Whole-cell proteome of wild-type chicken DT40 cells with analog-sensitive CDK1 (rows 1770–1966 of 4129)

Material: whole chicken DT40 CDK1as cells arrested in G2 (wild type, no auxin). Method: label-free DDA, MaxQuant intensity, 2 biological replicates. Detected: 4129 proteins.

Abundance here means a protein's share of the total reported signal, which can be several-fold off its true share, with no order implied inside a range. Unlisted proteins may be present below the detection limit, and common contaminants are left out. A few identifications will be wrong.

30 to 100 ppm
- A0A1D5PWK8 (Synthesis of cytochrome C oxidase 1)
- A0A8V0Z3F8 (Jupiter microtubule associated homolog 2)
- AAAS (Aladin WD repeat nucleoporin)
- ABHD12B (AB hydrolase-1 domain-containing protein)
- ACSL4 (long-chain-fatty-acid--CoA ligase)
- ACTR10 (Actin related protein 10)
- AHCTF1 (AT-hook containing transcription factor 1)
- AIP (AH receptor-interacting protein)
- ALG12 (Mannosyltransferase)
- ANAPC7 (Anaphase promoting complex subunit 7)
- ANKRD52 (Serine/threonine-protein phosphatase 6 regulatory ankyrin repeat subunit C)
- AP3M1 (AP-3 complex subunit mu-1)
- APOO (MICOS complex subunit)
- ARFGEF1 (ADP ribosylation factor guanine nucleotide exchange factor 1)
- ARHGAP17 (Rho GTPase activating protein 17)
- ARMH3 (Armadillo like helical domain containing 3)
- ATPAF2 (ATP synthase mitochondrial F1 complex assembly factor 2)
- BABAM2 (BRISC and BRCA1-A complex member 2)
- C19orf70 (MICOS complex subunit MIC13)
- CAND2 (TATA-binding protein interacting (TIP20) domain-containing protein)
- CAPNS2 (Lysophosphatidylcholine acyltransferase 2)
- CARHSP1 (Calcium regulated heat stable protein 1)
- CDCA7 (Cell division cycle associated 7)
- CDKAL1 (tRNA-t(6)A37 methylthiotransferase)
- CDKN2A (Cyclin-dependent kinase inhibitor 2A (melanoma, p16, inhibits CDK4))
- CHCHD3 (Coiled-coil-helix-coiled-coil-helix domain containing 3)
- CHTF8 (Chromosome transmission fidelity factor 8)
- CIAO1 (Probable cytosolic iron-sulfur protein assembly protein CIAO1)
- CLTCL1 (Clathrin heavy chain)
- CNOT7 (CCR4-NOT transcription complex subunit 7)
- COPS7B (COP9 signalosome subunit 7B)
- COPS8 (COP9 signalosome complex subunit 8)
- CORO1B (Coronin)
- CSTF2 (Cleavage stimulation factor subunit 2)
- CYB5R2 (NADH-cytochrome b5 reductase 2)
- DBR1 (Lariat debranching enzyme)
- DCTN4 (Dynactin subunit 4)
- DDX10 (Probable ATP-dependent RNA helicase DDX10)
- DDX52 (ATP-dependent RNA helicase)
- DDX59 (RNA helicase)
- DECR2 (Peroxisomal 2,4-dienoyl-CoA reductase [(3E)-enoyl-CoA-producing])
- DENR (Density-regulated protein)
- DERL1 (Derlin)
- DHX37 (Activating signal cointegrator 1 complex subunit 3)
- DLG3 (Discs large MAGUK scaffold protein 3)
- DNMBP (Dynamin-binding protein)
- DOHH (Deoxyhypusine hydroxylase)
- DUS3L (tRNA-dihydrouridine(47) synthase)
- ECT2 (Epithelial cell transforming 2)
- EIF2B3 (eIF-2B GDP-GTP exchange factor subunit gamma)
- ELP2 (Elongator complex protein 2)
- ELP3 (Elongator complex protein 3)
- EMC3 (ER membrane protein complex subunit 3)
- EXOC4 (Exocyst complex component Sec8)
- FAAH2 (Amidase domain-containing protein)
- FAF1 (Fas associated factor 1)
- FAM208B (Transcription activation suppressor family member 2)
- FAR1 (Fatty acyl-CoA reductase 1)
- FKBP15 (peptidylprolyl isomerase)
- FTSJ1 (Ribosomal RNA methyltransferase FtsJ domain-containing protein)
- GLB1L2 (Beta-galactosidase)
- GLG1 (Golgi apparatus protein 1)
- GLO1 (Lactoylglutathione lyase)
- GORASP2 (Golgi reassembly stacking protein 2)
- GRK2 (G protein-coupled receptor kinase)
- GTF2B (Transcription initiation factor IIB)
- HSDL2 (Hydroxysteroid dehydrogenase-like protein 2)
- IFRD1 (Interferon related developmental regulator 1)
- IK (IK cytokine)
- IKBKAP (Elongator complex protein 1)
- IPO13 (Importin-13)
- KIF23 (Kinesin-like protein)
- KLC2 (Kinesin light chain)
- KLHDC4 (Kelch domain containing 4)
- LAMTOR3 (Ragulator complex protein LAMTOR3)
- LANCL2 (LanC like 2)
- LARP7 (La-related protein 7)
- LGMN (Legumain)
- LOC100857859 (Neuroguidin)
- LOC100859273 (HECT-type E3 ubiquitin transferase)
- LOC101749378 (Rho GTPase activating protein 30)
- LOC107049580 (BolA family member 1)
- LOC107050620 (CWF21 domain-containing protein)
- LOC424740 (Uncharacterized protein)
- LPCAT3 (Lysophospholipid acyltransferase 5)
- LRWD1 (Leucine-rich repeat and WD repeat-containing protein 1)
- LSM1 (U6 snRNA-associated Sm-like protein LSm1)
- LSM12 (Protein LSM12)
- MAIP1 (Matrix AAA peptidase interacting protein 1)
- MANF (Mesencephalic astrocyte derived neurotrophic factor)
- MAP1LC3A (Microtubule associated protein 1 light chain 3 alpha)
- MELK (Maternal embryonic leucine zipper kinase)
- MFAP1 (Microfibrillar-associated protein 1)
- MGEA5 (Meningioma expressed antigen 5 (hyaluronidase))
- MGMT (Methylated-DNA--protein-cysteine methyltransferase)
- MGST3 (Microsomal glutathione S-transferase 3)
- MLEC (Malectin)
- MRPL20 (Mitochondrial ribosomal protein L20)
- MRPL22 (Large ribosomal subunit protein uL22m)
- MRPL23 (Large ribosomal subunit protein uL23m)
- MRPL3 (Large ribosomal subunit protein uL3m)
- MRPL45 (Large ribosomal subunit protein mL45)
- MRPS16 (Small ribosomal subunit protein bS16m)
- MRPS31 (Small ribosomal subunit protein mS31)
- MRPS34 (Mitochondrial ribosomal protein S34)
- MTPN (Myotrophin)
- MYEF2 (Myelin expression factor 2)
- NAA16 (N-alpha-acetyltransferase 16, NatA auxiliary subunit)
- NCAPG2 (Non-SMC condensin II complex subunit G2)
- NDC1 (Nucleoporin NDC1)
- NDUFA2 (NADH dehydrogenase [ubiquinone] 1 alpha subcomplex subunit 2)
- NDUFA8 (NADH dehydrogenase [ubiquinone] 1 alpha subcomplex subunit 8)
- NDUFS8 (NADH dehydrogenase [ubiquinone] iron-sulfur protein 8, mitochondrial)
- NEDD8 (Ubiquitin-like protein NEDD8)
- NGLY1 (Peptide-N(4)-(N-acetyl-beta-glucosaminyl)asparagine amidase)
- NT5C3B (7-methylguanosine phosphate-specific 5'-nucleotidase)
- NTMT1 (protein N-terminal methyltransferase)
- NUBP1 (Nucleotide binding protein 1)
- NUP62 (Nucleoporin 62)
- ORC3 (Origin recognition complex subunit 3)
- OSBP (Oxysterol-binding protein)
- OXA1L (Membrane insertase YidC/Oxa/ALB C-terminal domain-containing protein)
- PAFAH1B1 (Lissencephaly-1 homolog)
- PATL1 (Protein PAT1 homolog 1)
- PCNP (PEST proteolytic signal-containing nuclear protein)
- PGRMC1 (Membrane-associated progesterone receptor component 1)
- PHF6 (PHD finger protein 6)
- POLA1 (DNA polymerase)
- POLB (DNA polymerase)
- POLR1E (RNA polymerase I subunit E)
- POLR2L (DNA-directed RNA polymerases I, II, and III subunit RPABC5)
- PPME1 (Protein phosphatase methylesterase 1)
- PRPF38A (Pre-mRNA-splicing factor 38A)
- PRPSAP1 (Phosphoribosyl pyrophosphate synthetase associated protein 1)
- PSMD9 (Proteasome 26S subunit, non-ATPase 9)
- PWP2 (PWP2 small subunit processome component)
- PYGL (Alpha-1,4 glucan phosphorylase)
- RAB11A (Ras-related protein Rab-11A)
- RAB14 (Ras-related protein Rab-14)
- RAD54B (DNA repair and recombination protein RAD54B)
- RAD54L (DNA repair and recombination protein RAD54-like)
- RAP2A (small monomeric GTPase)
- RASA2 (RAS p21 protein activator 2)
- RBBP5 (RB binding protein 5, histone lysine methyltransferase complex subunit)
- RBM24/RBM38 (RNA-binding protein 24)
- RBM26 (RNA binding motif protein 26)
- RNF20 (E3 ubiquitin-protein ligase BRE1A)
- RRM2 (Ribonucleoside-diphosphate reductase subunit M2)
- RTF1 (RTF1 homolog, Paf1/RNA polymerase II complex component)
- RTN4 (Reticulon)
- RUFY1 (RUN and FYVE domain containing 1)
- SARS2 (serine--tRNA ligase)
- SCLY (Selenocysteine lyase)
- SEC16A (Protein transport protein sec16)
- SF3A2 (Splicing factor 3a subunit 2)
- SFXN2 (Sidoreflexin)
- SGTA (Small glutamine rich tetratricopeptide repeat containing alpha)
- SKP1 (S-phase kinase-associated protein 1)
- SMARCA4 (SWI/SNF related, matrix associated, actin dependent regulator of chromatin, subfamily a, member 4)
- SMARCC2 (SWI/SNF related, matrix associated, actin dependent regulator of chromatin subfamily c member 2)
- SNX27 (Sorting nexin family member 27)
- SNX3 (Sorting nexin 3)
- SPC25 (Kinetochore protein SPC25)
- SPTLC2 (Serine palmitoyltransferase long chain base subunit 2)
- SRBD1 (S1 RNA binding domain 1)
- SRI (Sorcin)
- SRPK2 (non-specific serine/threonine protein kinase)
- STRN3 (Striatin 3)
- STXBP3 (Syntaxin binding protein 3)
- TAOK3 (Serine/threonine-protein kinase TAO3)
- TCEA2 (Transcription elongation factor)
- TCEB3 (Elongin-A)
- TF (Ovotransferrin)
- TFAM (Transcription factor A, mitochondrial)
- TFCP2 (Transcription factor CP2)
- THUMPD1 (THUMP domain containing 1)
- THUMPD3 (THUMP domain containing 3)
- TIMM13 (Mitochondrial import inner membrane translocase subunit)
- TMED2 (Transmembrane p24 trafficking protein 2)
- TMEM39B (Transmembrane protein 39B)
- TOP3B (DNA topoisomerase)
- TPRKB (TP53RK binding protein)
- TTC37 (Tetratricopeptide repeat domain 37)
- TTK (TTK protein kinase)
- UBE2E1 (Ubiquitin conjugating enzyme E2 E1)
- UBE2K (Ubiquitin conjugating enzyme E2 K)
- UCK2 (uridine/cytidine kinase)
- UFD1L (Ubiquitin fusion degradation 1 like (yeast))
- UPRT (Uracil phosphoribosyltransferase homolog)
- UROD (Uroporphyrinogen decarboxylase)
- UTP25 (U3 small nucleolar RNA-associated protein 25 homolog)
- VAT1 (Vesicle amine transport 1)
- YTHDF1 (YTH domain-containing family protein)
- YTHDF2 (YTH domain-containing family protein)
- ZC3HC1 (Zinc finger C3HC-type containing 1)
- ZMPSTE24 (CAAX prenyl protease)
- ZPR1 (ZPR1 zinc finger)